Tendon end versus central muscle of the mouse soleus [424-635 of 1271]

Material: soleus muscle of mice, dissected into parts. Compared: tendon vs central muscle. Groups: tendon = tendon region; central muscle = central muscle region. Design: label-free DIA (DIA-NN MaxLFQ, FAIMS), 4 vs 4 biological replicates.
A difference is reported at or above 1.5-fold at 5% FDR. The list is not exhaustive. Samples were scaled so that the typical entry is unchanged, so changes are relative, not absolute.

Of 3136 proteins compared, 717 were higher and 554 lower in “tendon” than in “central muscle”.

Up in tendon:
Itih2 (Inter-alpha-trypsin inhibitor heavy chain H2): 6-fold, 4/4 agree; Gfpt1 (Glutamine--fructose-6-phosphate aminotransferase [isomerizing] 1): 6-fold, 2/2 agree; Lima1 (LIM domain and actin-binding protein 1): 6-fold, 4/4 agree; Dnajc9 (DnaJ homolog subfamily C member 9): 6-fold, 2/2 agree; Emilin2 (EMILIN-2): 5.9-fold, 4/4 agree; Col6a6 (Collagen alpha-6(VI) chain): 5.9-fold, 4/4 agree; Pycr2 (Pyrroline-5-carboxylate reductase 2): 5.9-fold, 3/3 agree; Rai14 (Ankycorbin): 5.9-fold, 2/2 agree; Ephx1 (Epoxide hydrolase 1): 5.8-fold, 4/4 agree; Stom (Stomatin): 5.8-fold, 4/4 agree; Col6a1 (Collagen alpha-1(VI) chain): 5.8-fold, 4/4 agree; Cap1 (Adenylyl cyclase-associated protein 1): 5.7-fold, 4/4 agree; Add1 (Alpha-adducin): 5.7-fold, 4/4 agree; Hras (GTPase HRas): 5.7-fold, 4/4 agree; Ltbp1 (Latent-transforming growth factor beta-binding protein 1): 5.7-fold, 2/2 agree; Crtap (Cartilage-associated protein): 5.7-fold, 2/2 agree; Prpf8 (Pre-mRNA-processing-splicing factor 8): 5.6-fold, 4/4 agree; Serpina3n (Serine protease inhibitor A3N): 5.6-fold, 2/2 agree; Rrbp1 (Ribosome-binding protein 1): 5.6-fold, 4/4 agree; Tubb2a/Tubb2b (Tubulin beta-2A chain): 5.6-fold, 4/4 agree; Rap2a (Ras-related protein Rap-2a): 5.6-fold, 3/3 agree; Vps26b (Vacuolar protein sorting-associated protein 26B): 5.6-fold, 3/3 agree.
Mrc1 (Macrophage mannose receptor 1): 5.5-fold, 3/3 agree; Cadm3 (Cell adhesion molecule 3): 5.5-fold, 3/3 agree; Cyfip1 (Cytoplasmic FMR1-interacting protein 1): 5.5-fold, 2/2 agree; Ugdh (UDP-glucose 6-dehydrogenase): 5.5-fold, 3/3 agree; Uqcrfs1 (Cytochrome b-c1 complex subunit Rieske, mitochondrial): 5.5-fold, 4/4 agree; Manf (Mesencephalic astrocyte-derived neurotrophic factor): 5.4-fold, 4/4 agree; Slc9a1 (Sodium/hydrogen exchanger 1): 5.4-fold, 2/2 agree; Mxra7 (Matrix-remodeling-associated protein 7): 5.4-fold, 4/4 agree; Palm (Paralemmin-1): 5.3-fold, 4/4 agree; Ppp1r8 (Nuclear inhibitor of protein phosphatase 1): 5.3-fold, 4/4 agree; H2-D1 (H-2 class I histocompatibility antigen, D-B alpha chain): 5.3-fold, 4/4 agree; Coro1a (Coronin-1A): 5.3-fold, 4/4 agree; Agtrap (Type-1 angiotensin II receptor-associated protein): 5.2-fold, 2/2 agree; Esyt1 (Extended synaptotagmin-1): 5.2-fold, 4/4 agree; Fmo2 (Dimethylaniline monooxygenase [N-oxide-forming] 2): 5.2-fold, 4/4 agree; Sod3 (Extracellular superoxide dismutase [Cu-Zn]): 5.2-fold, 4/4 agree; Serpina1e (Alpha-1-antitrypsin 1-5): 5.2-fold, 4/4 agree; Capns1 (Calpain small subunit 1): 5.2-fold, 4/4 agree; Cbr2 (Carbonyl reductase [NADPH] 2): 5.2-fold, 4/4 agree; Mlec (Malectin): 5.2-fold, 4/4 agree; Abhd6 (Monoacylglycerol lipase ABHD6): 5.2-fold, 2/2 agree; Cyb5a (Cytochrome b5): 5.1-fold, 4/4 agree.
Lgmn (Legumain): 5.1-fold, 2/2 agree; Tmtc3 (Protein O-mannosyl-transferase TMTC3): 5.1-fold, 2/2 agree; Col1a2 (Collagen alpha-2(I) chain): 5-fold, 4/4 agree; Igfbp7 (Insulin-like growth factor-binding protein 7): 5-fold, 3/3 agree; Lrrc59 (Leucine-rich repeat-containing protein 59): 5-fold, 4/4 agree; Septin8 (Septin-8): 5-fold, 4/4 agree; Pgrmc1 (Membrane-associated progesterone receptor component 1): 5-fold, 4/4 agree; Glul (Glutamine synthetase): 5-fold, 4/4 agree; Slc25a24 (Mitochondrial adenyl nucleotide antiporter SLC25A24): 4.9-fold, 3/3 agree; Cdkn2aip (CDKN2A-interacting protein): 4.9-fold, 3/3 agree; Glg1 (Golgi apparatus protein 1): 4.9-fold, 2/2 agree; Dhx15 (ATP-dependent RNA helicase DHX15): 4.9-fold, 3/3 agree; Septin5 (Septin-5): 4.9-fold, 2/2 agree; Hk1 (Hexokinase-1): 4.9-fold, 4/4 agree; S100a11 (Protein S100-A11): 4.9-fold, 4/4 agree; A1bg (Alpha-1B-glycoprotein): 4.9-fold, 2/2 agree; Ap2a2 (AP-2 complex subunit alpha-2): 4.9-fold, 4/4 agree; F2 (Prothrombin): 4.9-fold, 3/3 agree; Cfh (Complement factor H): 4.8-fold, 4/4 agree; Me1 (NADP-dependent malic enzyme): 4.8-fold, 4/4 agree; Plcd1 (1-phosphatidylinositol 4,5-bisphosphate phosphodiesterase delta-1): 4.8-fold, 3/3 agree; S100a13 (Protein S100-A13): 4.8-fold, 4/4 agree.
Pon3 (Serum paraoxonase/lactonase 3): 4.8-fold, 3/3 agree; Vim (Vimentin): 4.7-fold, 4/4 agree; Dhrs1 (Dehydrogenase/reductase SDR family member 1): 4.7-fold, 4/4 agree; Serping1 (Plasma protease C1 inhibitor): 4.7-fold, 4/4 agree; Dbn1 (Drebrin): 4.7-fold, 4/4 agree; Snx9 (Sorting nexin-9): 4.7-fold, 2/2 agree; Znf512 (Zinc finger protein 512): 4.7-fold, 4/4 agree; Gsn (Gelsolin): 4.7-fold, 4/4 agree; Flna (Filamin-A): 4.6-fold, 4/4 agree; Gna11 (Guanine nucleotide-binding protein subunit alpha-11): 4.6-fold, 4/4 agree; Gnas (Guanine nucleotide-binding protein G(s) subunit alpha isoforms short): 4.6-fold, 4/4 agree; Samhd1 (Deoxynucleoside triphosphate triphosphohydrolase SAMHD1): 4.6-fold, 4/4 agree; Add3 (Gamma-adducin): 4.6-fold, 4/4 agree; Serpina3m (Serine protease inhibitor A3M): 4.6-fold, 2/2 agree; Pdia6 (Protein disulfide-isomerase A6): 4.5-fold, 4/4 agree; Mbl2 (Mannose-binding protein C): 4.5-fold, 3/3 agree; Prkcsh (Glucosidase 2 subunit beta): 4.5-fold, 4/4 agree; Dpysl3 (Dihydropyrimidinase-related protein 3): 4.5-fold, 4/4 agree; Pdia4 (Protein disulfide-isomerase A4): 4.5-fold, 4/4 agree; Cavin3 (Caveolae-associated protein 3): 4.4-fold, 4/4 agree; Myo1c (Unconventional myosin-Ic): 4.4-fold, 4/4 agree; Macroh2a2 (Core histone macro-H2A.2): 4.4-fold, 3/3 agree.
Sec11a (Signal peptidase complex catalytic subunit SEC11A): 4.4-fold, 4/4 agree; Rab35 (Ras-related protein Rab-35): 4.4-fold, 4/4 agree; Naga (Alpha-N-acetylgalactosaminidase): 4.4-fold, 4/4 agree; Sec31a (Protein transport protein Sec31A): 4.4-fold, 4/4 agree; C3 (Complement C3): 4.4-fold, 4/4 agree; Pdcd6 (Programmed cell death protein 6): 4.3-fold, 4/4 agree; Ifi204 (Interferon-activable protein 204): 4.3-fold, 4/4 agree; Sptbn1 (Spectrin beta chain, non-erythrocytic 1): 4.3-fold, 4/4 agree; Clec10a (C-type lectin domain family 10 member A): 4.3-fold, 2/2 agree; Rtn1 (Reticulon-1): 4.3-fold, 4/4 agree; Cd34 (Hematopoietic progenitor cell antigen CD34): 4.3-fold, 4/4 agree; Anxa5 (Annexin A5): 4.3-fold, 4/4 agree; Sars2 (Serine--tRNA ligase, mitochondrial): 4.3-fold, 2/2 agree; Kank2 (KN motif and ankyrin repeat domain-containing protein 2): 4.3-fold, 4/4 agree; Sh3gl1 (Endophilin-A2): 4.3-fold, 4/4 agree; Jam3 (Junctional adhesion molecule C): 4.3-fold, 4/4 agree; Rap1b (Ras-related protein Rap-1b): 4.3-fold, 4/4 agree; Ncam1 (Neural cell adhesion molecule 1): 4.2-fold, 2/2 agree.

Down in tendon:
Ndufa6 (NADH dehydrogenase [ubiquinone] 1 alpha subcomplex subunit 6): 4-fold, 4/4 agree; Gfm2 (Ribosome-releasing factor 2, mitochondrial): 4-fold, 3/3 agree; Idh3a (Isocitrate dehydrogenase [NAD] subunit alpha, mitochondrial): 4-fold, 4/4 agree; Tmod4 (Tropomodulin-4): 4-fold, 4/4 agree; Adam17 (Disintegrin and metalloproteinase domain-containing protein 17): 4-fold, 4/4 agree; Mrpl57 (Large ribosomal subunit protein mL63): 4-fold, 2/2 agree; Aamdc (Mth938 domain-containing protein): 4-fold, 4/4 agree; Ppp2r5e (Serine/threonine-protein phosphatase 2A 56 kDa regulatory subunit epsilon isoform): 4-fold, 4/4 agree; Atp1a2 (Sodium/potassium-transporting ATPase subunit alpha-2): 4-fold, 4/4 agree; Stau2 (Double-stranded RNA-binding protein Staufen homolog 2): 4-fold, 2/2 agree; Tnnt1 (Troponin T, slow skeletal muscle): 4-fold, 4/4 agree; Lyrm4 (LYR motif-containing protein 4): 4-fold, 4/4 agree; Tbc1d1 (TBC1 domain family member 1): 4-fold, 3/3 agree; Tfam (Transcription factor A, mitochondrial): 3.9-fold, 4/4 agree; Eri3 (ERI1 exoribonuclease 3): 3.9-fold, 3/3 agree; Nexn (Nexilin): 3.9-fold, 4/4 agree; Denr (Density-regulated protein): 3.9-fold, 4/4 agree.
Tmem126a (Transmembrane protein 126A): 3.9-fold, 4/4 agree; Synpo (Synaptopodin): 3.9-fold, 4/4 agree; Apoo (MICOS complex subunit Mic26): 3.9-fold, 4/4 agree; Sync (Syncoilin): 3.9-fold, 2/2 agree; Ewsr1 (RNA-binding protein EWS): 3.9-fold, 4/4 agree; Sbk2 (Serine/threonine-protein kinase SBK2): 3.9-fold, 3/3 agree; Slmap (Sarcolemmal membrane-associated protein): 3.9-fold, 4/4 agree; Tpm3 (Tropomyosin alpha-3 chain): 3.9-fold, 4/4 agree; Klc2 (Kinesin light chain 2): 3.9-fold, 4/4 agree; Smtn (Smoothelin): 3.8-fold, 4/4 agree; Wdr26 (WD repeat-containing protein 26): 3.8-fold, 2/2 agree; Pdlim3 (PDZ and LIM domain protein 3): 3.8-fold, 4/4 agree; Capn3 (Calpain-3): 3.8-fold, 3/3 agree; Cuta (Protein CutA): 3.8-fold, 4/4 agree; Idh2 (Isocitrate dehydrogenase [NADP], mitochondrial): 3.8-fold, 4/4 agree; Ndufb3 (NADH dehydrogenase [ubiquinone] 1 beta subcomplex subunit 3): 3.8-fold, 4/4 agree; Aldoa (Fructose-bisphosphate aldolase A): 3.8-fold, 4/4 agree.
Taco1 (Translational activator of cytochrome c oxidase 1): 3.8-fold, 4/4 agree; Pcyt2 (Ethanolamine-phosphate cytidylyltransferase): 3.7-fold, 4/4 agree; Pdlim5 (PDZ and LIM domain protein 5): 3.7-fold, 4/4 agree; Surf6 (Surfeit locus protein 6): 3.7-fold, 3/3 agree; Ndufs2 (NADH dehydrogenase [ubiquinone] iron-sulfur protein 2, mitochondrial): 3.7-fold, 4/4 agree; Ablim2 (Actin-binding LIM protein 2): 3.7-fold, 4/4 agree; Trdn (Triadin): 3.7-fold, 4/4 agree; Pcnp (PEST proteolytic signal-containing nuclear protein): 3.7-fold, 4/4 agree; Sars1 (Serine--tRNA ligase, cytoplasmic): 3.7-fold, 4/4 agree; Ktn1 (Kinectin): 3.7-fold, 4/4 agree; Msi2 (RNA-binding protein Musashi homolog 2): 3.6-fold, 4/4 agree; Tacc2 (Transforming acidic coiled-coil-containing protein 2): 3.6-fold, 4/4 agree; Tpt1 (Translationally-controlled tumor protein): 3.6-fold, 4/4 agree; Apool (MICOS complex subunit Mic27): 3.6-fold, 4/4 agree; Atp5f1e (ATP synthase F(1) complex subunit epsilon, mitochondrial): 3.6-fold, 4/4 agree; Ndufa12 (NADH dehydrogenase [ubiquinone] 1 alpha subcomplex subunit 12): 3.6-fold, 4/4 agree; Atp5po (ATP synthase peripheral stalk subunit OSCP, mitochondrial): 3.5-fold, 4/4 agree.
Prkcq (Protein kinase C theta type): 3.5-fold, 3/3 agree; Nrap (Nebulin-related-anchoring protein): 3.5-fold, 4/4 agree; Larp4b (La-related protein 4B): 3.5-fold, 3/3 agree; Lsm12 (Protein LSM12): 3.5-fold, 3/3 agree; Thtpa (Thiamine-triphosphatase): 3.5-fold, 3/3 agree; Pgk1 (Phosphoglycerate kinase 1): 3.5-fold, 4/4 agree; Atp1b1 (Sodium/potassium-transporting ATPase subunit beta-1): 3.5-fold, 4/4 agree; Mrps31 (Small ribosomal subunit protein mS31): 3.5-fold, 4/4 agree; Gart (Trifunctional purine biosynthetic protein adenosine-3): 3.5-fold, 4/4 agree; Txlnb (Beta-taxilin): 3.4-fold, 3/3 agree; Rpl23a (Large ribosomal subunit protein uL23): 3.4-fold, 4/4 agree; Myh1 (Myosin-1): 3.4-fold, 4/4 agree; Ndufa8 (NADH dehydrogenase [ubiquinone] 1 alpha subcomplex subunit 8): 3.4-fold, 4/4 agree; Selenot (Thioredoxin reductase-like selenoprotein T): 3.4-fold, 3/3 agree; Oxsr1 (Serine/threonine-protein kinase OSR1): 3.4-fold, 4/4 agree; Btf3 (Transcription factor BTF3): 3.4-fold, 4/4 agree; Myl4 (Myosin light chain 4): 3.4-fold, 4/4 agree.
Micos13 (MICOS complex subunit MIC13): 3.4-fold, 4/4 agree; Ndufb9 (NADH dehydrogenase [ubiquinone] 1 beta subcomplex subunit 9): 3.4-fold, 4/4 agree; Ptgr2 (Prostaglandin reductase 2): 3.4-fold, 4/4 agree; Mrpl49 (Large ribosomal subunit protein mL49): 3.4-fold, 4/4 agree; Ciapin1 (Anamorsin): 3.4-fold, 4/4 agree; Atp4a (Potassium-transporting ATPase alpha chain 1): 3.4-fold, 4/4 agree; Cab39 (Calcium-binding protein 39): 3.3-fold, 4/4 agree; Ndufa5 (NADH dehydrogenase [ubiquinone] 1 alpha subcomplex subunit 5): 3.3-fold, 4/4 agree; Pbxip1 (Pre-B-cell leukemia transcription factor-interacting protein 1): 3.3-fold, 4/4 agree; Ranbp1 (Ran-specific GTPase-activating protein): 3.3-fold, 4/4 agree; Padi2 (Protein-arginine deiminase type-2): 3.3-fold, 4/4 agree; Bzw2 (eIF5-mimic protein 1): 3.3-fold, 4/4 agree; Rtn4ip1 (NAD(P)H oxidoreductase RTN4IP1, mitochondrial): 3.3-fold, 4/4 agree; Naca (Nascent polypeptide-associated complex subunit alpha, muscle-specific form): 3.3-fold, 4/4 agree; Rpl7a (Large ribosomal subunit protein eL8): 3.3-fold, 4/4 agree; Golga4 (Golgin subfamily A member 4): 3.3-fold, 3/3 agree; Coq8a (Atypical kinase COQ8A, mitochondrial): 3.3-fold, 4/4 agree.
Sucla2 (Succinate--CoA ligase [ADP-forming] subunit beta, mitochondrial): 3.3-fold, 4/4 agree; Pdap1 (28 kDa heat- and acid-stable phosphoprotein): 3.3-fold, 4/4 agree; Mb (Myoglobin): 3.3-fold, 4/4 agree; Eno3 (Beta-enolase): 3.3-fold, 4/4 agree; Echs1 (Enoyl-CoA hydratase, mitochondrial): 3.3-fold, 4/4 agree; Alkbh3 (Alpha-ketoglutarate-dependent dioxygenase alkB homolog 3): 3.2-fold, 4/4 agree; Nt5c3a (Cytosolic 5'-nucleotidase 3A): 3.2-fold, 4/4 agree; Adss1 (Adenylosuccinate synthetase isozyme 1): 3.2-fold, 4/4 agree; Ctbp1 (C-terminal-binding protein 1): 3.2-fold, 4/4 agree; Ampd3 (AMP deaminase 3): 3.2-fold, 4/4 agree; Clip1 (CAP-Gly domain-containing linker protein 1): 3.2-fold, 4/4 agree; Pcbd2 (Pterin-4-alpha-carbinolamine dehydratase 2): 3.2-fold, 3/3 agree; Ugp2 (UTP--glucose-1-phosphate uridylyltransferase): 3.2-fold, 4/4 agree; Mtres1 (Mitochondrial transcription rescue factor 1): 3.2-fold, 4/4 agree; Mrpl44 (Large ribosomal subunit protein mL44): 3.2-fold, 4/4 agree; Ppm1a (Protein phosphatase 1A): 3.2-fold, 4/4 agree; Synj2bp (Synaptojanin-2-binding protein): 3.2-fold, 4/4 agree.
Skt (Sickle tail protein): 3.2-fold, 3/3 agree; Mrpl40 (Large ribosomal subunit protein mL40): 3.2-fold, 3/3 agree; Abcf2 (ATP-binding cassette sub-family F member 2): 3.2-fold, 4/4 agree; Radil (Ras-associating and dilute domain-containing protein): 3.2-fold, 3/3 agree.